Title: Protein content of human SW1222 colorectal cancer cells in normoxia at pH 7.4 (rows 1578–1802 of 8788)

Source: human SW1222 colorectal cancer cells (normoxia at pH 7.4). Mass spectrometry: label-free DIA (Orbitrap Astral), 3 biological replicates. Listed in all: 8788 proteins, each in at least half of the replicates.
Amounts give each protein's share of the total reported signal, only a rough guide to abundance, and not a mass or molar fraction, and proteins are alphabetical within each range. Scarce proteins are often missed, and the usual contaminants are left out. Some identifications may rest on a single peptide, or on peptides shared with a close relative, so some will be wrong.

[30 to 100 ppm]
L-aminoadipate-semialdehyde dehydrogenase-phosphopantetheinyl transferase (AASDHPPT); Acyl-coenzyme A thioesterase 13 (ACOT13); Proteasomal ubiquitin receptor ADRM1 (ADRM1); Mitochondrial inner membrane m-AAA protease component AFG3L2 (AFG3L2); A-kinase anchor protein 13 (AKAP13); Methylmalonate-semialdehyde/malonate-semialdehyde dehydrogenase [acylating], mitochondrial (ALDH6A1); AP-2 complex subunit alpha-1 (AP2A1); AP-3 complex subunit sigma-1 (AP3S1); Adipocyte plasma membrane-associated protein (APMAP); DCC-interacting protein 13-beta (APPL2); Rho GTPase-activating protein 1 (ARHGAP1); Rho GTPase-activating protein 12 (ARHGAP12); Rho guanine nucleotide exchange factor 2 (ARHGEF2); Rho guanine nucleotide exchange factor 7 (ARHGEF7); AT-rich interactive domain-containing protein 2 (ARID2); E3 ubiquitin-protein ligase ARIH1 (ARIH1); Armadillo repeat-containing protein 6 (ARMC6); Actin-related protein 2/3 complex subunit 1A (ARPC1A); Aspartyl/asparaginyl beta-hydroxylase (ASPH); Sodium/potassium-transporting ATPase subunit beta-3 (ATP1B3); V-type proton ATPase subunit G 1 (ATP6V1G1); Branched-chain-amino-acid aminotransferase, mitochondrial (BCAT2); TATA-binding protein-associated factor 172 (BTAF1).
Calcium-dependent secretion activator 1 (CADPS); Calmodulin-regulated spectrin-associated protein 3 (CAMSAP3); Calpain-2 catalytic subunit (CAPN2); Peripheral plasma membrane protein CASK (CASK); Cell division cycle and apoptosis regulator protein 1 (CCAR1); Copper chaperone for superoxide dismutase (CCS); CCAAT/enhancer-binding protein zeta (CEBPZ); Cell migration-inducing and hyaluronan-binding protein (CEMIP); Ceramide synthase 2 (CERS2); Cilia- and flagella-associated protein 20 (CFAP20); CDGSH iron-sulfur domain-containing protein 2 (CISD2); Claudin-3 (CLDN3); CCR4-NOT transcription complex subunit 2 (CNOT2); Coatomer subunit epsilon (COPE); COP9 signalosome complex subunit 7b (COPS7B); Atypical kinase COQ8A, mitochondrial (COQ8A); Coronin-1B (CORO1B); Cytochrome c oxidase subunit 6A1, mitochondrial (COX6A1); Cytochrome c oxidase subunit 7A2-like, mitochondrial (COX7A2L); Cleavage and polyadenylation specificity factor subunit 7 (CPSF7); Adapter molecule crk (CRK); Cleavage stimulation factor subunit 2 tau variant (CSTF2T); Cullin-1 (CUL1).
Cytoplasmic FMR1-interacting protein 1 (CYFIP1); DDB1- and CUL4-associated factor 13 (DCAF13); dCTP pyrophosphatase 1 (DCTPP1); Putative hydrolase DDAH2 (DDAH2); Protein DDI1 homolog 2 (DDI2); Probable ATP-dependent RNA helicase DDX20 (DDX20); Probable ATP-dependent RNA helicase DDX27 (DDX27); Probable ATP-dependent RNA helicase DDX28 (DDX28); Density-regulated protein (DENR); DNA fragmentation factor subunit alpha (DFFA); Pre-mRNA-splicing factor ATP-dependent RNA helicase DHX16 (DHX16); ATP-dependent RNA helicase DHX30 (DHX30); DIS3-like exonuclease 1 (DIS3L); DNA replication ATP-dependent helicase/nuclease DNA2 (DNA2); DnaJ homolog subfamily B member 11 (DNAJB11); DnaJ homolog subfamily B member 12 (DNAJB12); DnaJ homolog subfamily B member 6 (DNAJB6); DnaJ homolog subfamily C member 9 (DNAJC9); Deoxyribonuclease-2-alpha (DNASE2); Dedicator of cytokinesis protein 6 (DOCK6); tRNA-dihydrouridine(20) synthase [NAD(P)+]-like (DUS2); tRNA-dihydrouridine(47) synthase [NAD(P)(+)]-like (DUS3L); Dual specificity protein phosphatase 3 (DUSP3).
Dynein light chain roadblock-type 1 (DYNLRB1); Ethylmalonyl-CoA decarboxylase (ECHDC1); Early endosome antigen 1 (EEA1); Translation initiation factor eIF2B subunit delta (EIF2B4); Enolase-phosphatase E1 (ENOPH1); Epidermal growth factor receptor kinase substrate 8-like protein 3 (EPS8L3); Exosome complex component MTR3 (EXOSC6); Junctional adhesion molecule A (F11R); F-box only protein 22 (FBXO22); Peptidyl-prolyl cis-trans isomerase FKBP5 (FKBP5); Glutaryl-CoA dehydrogenase, mitochondrial (GCDH); DNA replication complex GINS protein PSF3 (GINS3); Cell surface A33 antigen (GPA33); Glycerol-3-phosphate dehydrogenase, mitochondrial (GPD2); GPN-loop GTPase 3 (GPN3); COP9 signalosome complex subunit 1 (GPS1); High mobility group nucleosome-binding domain-containing protein 5 (HMGN5); Heterogeneous nuclear ribonucleoprotein L-like (HNRNPLL); Heterogeneous nuclear ribonucleoprotein U-like protein 2 (HNRNPUL2); Protein Hook homolog 1 (HOOK1); Protein HTATIP2 (HTATIP2); Cation-independent mannose-6-phosphate receptor (IGF2R); Integrator complex subunit 8 (INTS8).
Krueppel-like factor 5 (KLF5); Importin subunit alpha-7 (KPNA6); Kynurenine--oxoglutarate transaminase 3 (KYAT3); Ragulator complex protein LAMTOR4 (LAMTOR4); Mitochondrial proton/calcium exchanger protein (LETM1); Lipolysis-stimulated lipoprotein receptor (LSR); Luc7-like protein 3 (LUC7L3); Melanoma-associated antigen D2 (MAGED2); Midasin (MDN1); NADP-dependent malic enzyme (ME1); Myeloid leukemia factor 2 (MLF2); MOB kinase activator 1B (MOB1B); Large ribosomal subunit protein mL38 (MRPL38); Large ribosomal subunit protein mL44 (MRPL44); Large ribosomal subunit protein mL53 (MRPL53); Large ribosomal subunit protein mL63 (MRPL57); Small ribosomal subunit protein bS21m (MRPS21); Small ribosomal subunit protein mS27 (MRPS27); Small ribosomal subunit protein uS7m (MRPS7); Small ribosomal subunit protein uS9m (MRPS9); Exosome RNA helicase MTR4 (MTREX); Diphosphomevalonate decarboxylase (MVD); Myb-binding protein 1A (MYBBP1A).
MYG1 exonuclease (MYG1); Unconventional myosin-Ib (MYO1B); Unconventional myosin-Ic (MYO1C); Unconventional myosin-Vc (MYO5C); NADH dehydrogenase [ubiquinone] 1 alpha subcomplex subunit 7 (NDUFA7); NADH dehydrogenase [ubiquinone] 1 beta subcomplex subunit 3 (NDUFB3); NADH dehydrogenase [ubiquinone] iron-sulfur protein 7, mitochondrial (NDUFS7); Ubiquitin-like protein NEDD8 (NEDD8); NFU1 iron-sulfur cluster scaffold homolog, mitochondrial (NFU1); 60S ribosome subunit biogenesis protein NIP7 homolog (NIP7); NOP protein chaperone 1 (NOPCHAP1); tRNA (cytosine(72)-C(5))-methyltransferase NSUN6 (NSUN6); Cleavage and polyadenylation specificity factor subunit 5 (NUDT21); Nuclear pore membrane glycoprotein 210 (NUP210); 2-oxoglutarate dehydrogenase complex component E1 (OGDH); Deubiquitinase OTUD6B (OTUD6B); Protein kinase C and casein kinase substrate in neurons protein 2 (PACSIN2); InaD-like protein (PATJ); Protein PAXX (PAXX); Ethanolamine-phosphate cytidylyltransferase (PCYT2); Programmed cell death protein 4 (PDCD4); PDZ domain-containing protein 11 (PDZD11); Phosphoglucomutase-1 (PGM1).
14 kDa phosphohistidine phosphatase (PHPT1); Pirin (PIR); Presequence protease, mitochondrial (PITRM1); Phospholipase B-like 1 (PLBD1); Multifunctional procollagen lysine hydroxylase and glycosyltransferase LH3 (PLOD3); DNA polymerase delta subunit 2 (POLD2); Polymerase delta-interacting protein 2 (POLDIP2); DNA-directed RNA polymerase I subunit RPA12 (POLR1H); cAMP-dependent protein kinase catalytic subunit alpha (PRKACA); Protein PRRC1 (PRRC1); Peroxiredoxin-like 2A (PRXL2A); PSME3-interacting protein (PSME3IP1); Serine/threonine-protein phosphatase 2A activator (PTPA); Tyrosine-protein phosphatase non-receptor type 11 (PTPN11); Transcriptional activator protein Pur-alpha (PURA); Pseudouridylate synthase 1 homolog (PUS1); Pseudouridylate synthase 7 homolog (PUS7); Pyrroline-5-carboxylate reductase 1, mitochondrial (PYCR1); Rab3 GTPase-activating protein catalytic subunit (RAB3GAP1); Double-strand-break repair protein rad21 homolog (RAD21); UV excision repair protein RAD23 homolog A (RAD23A); Ras-related protein Rap-2b (RAP2B); Retinoblastoma-associated protein (RB1).
RNA-binding protein 8A (RBM8A); Retinol dehydrogenase 11 (RDH11); Transcription factor p65 (RELA); Reticulophagy regulator 3 (RETREG3); Replication factor C subunit 4 (RFC4); Ribosomal protein uL30-like (RPL7L1); Small ribosomal subunit protein uS14 (RPS29); Ribosomal protein S6 kinase alpha-3 (RPS6KA3); Ribonucleoside-diphosphate reductase subunit M2 (RRM2); RRP12-like protein (RRP12); RNA polymerase-associated protein RTF1 homolog (RTF1); Protein S100-A4 (S100A4); Spliceosome associated factor 3, U4/U6 recycling protein (SART3); Protein SCAF11 (SCAF11); Lysosome membrane protein 2 (SCARB2); Stearoyl-CoA desaturase (SCD); Protein SCO2 homolog, mitochondrial (SCO2); Stromal cell-derived factor 2-like protein 1 (SDF2L1); Protein transport protein Sec23A (SEC23A); Protein transport protein Sec24A (SEC24A); Protein transport protein Sec61 subunit alpha isoform 1 (SEC61A1); Small EDRK-rich factor 2 (SERF2); Tricarboxylate transport protein, mitochondrial (SLC25A1).
UDP-N-acetylglucosamine transporter (SLC35A3); Spermine synthase (SMS); SPATS2-like protein (SPATS2L); Signal peptidase complex subunit 2 (SPCS2); Serine palmitoyltransferase 1 (SPTLC1); Syntaxin-4 (STX4); Syntaxin-binding protein 2 (STXBP2); Transcription elongation factor SPT4 (SUPT4H1); Pre-mRNA-splicing factor SYF2 (SYF2); Tyrosine-protein kinase SYK (SYK); TBC1 domain family member 4 (TBC1D4); Tubulin-folding cofactor B (TBCB); FAST kinase domain-containing protein 4 (TBRG4); Alpha-globin transcription factor CP2 (TFCP2); Tight junction protein 1 (TJP1); Transmembrane 9 superfamily member 3 (TM9SF3); Transmembrane emp24 domain-containing protein 4 (TMED4); Transmembrane emp24 domain-containing protein 5 (TMED5); Porimin (TMEM123); Transmembrane protein 43 (TMEM43); Transformer-2 protein homolog alpha (TRA2A); TRAF-type zinc finger domain-containing protein 1 (TRAFD1); Pachytene checkpoint protein 2 homolog (TRIP13).
tRNA (guanine(26)-N(2))-dimethyltransferase (TRMT1); tRNA methyltransferase 10 homolog C (TRMT10C); Translin-associated protein X (TSNAX); Pre-rRNA-processing protein TSR1 homolog (TSR1); Alpha-taxilin (TXLNA); Thioredoxin reductase 1, cytoplasmic (TXNRD1); Ubiquitin-like modifier-activating enzyme 6 (UBA6); Uridine-cytidine kinase 2 (UCK2); Protein unc-45 homolog A (UNC45A); U3 small nucleolar RNA-associated protein 18 homolog (UTP18); Vacuolar protein sorting-associated protein 29 (VPS29); Vacuolar protein sorting-associated protein 4B (VPS4B); Vacuolar protein sorting-associated protein VTA1 homolog (VTA1); Wings apart-like protein homolog (WAPL); WD repeat and HMG-box DNA-binding protein 1 (WDHD1); WD repeat-containing protein 36 (WDR36); Y-box-binding protein 1 (YBX1); Zinc finger protein 579 (ZNF579).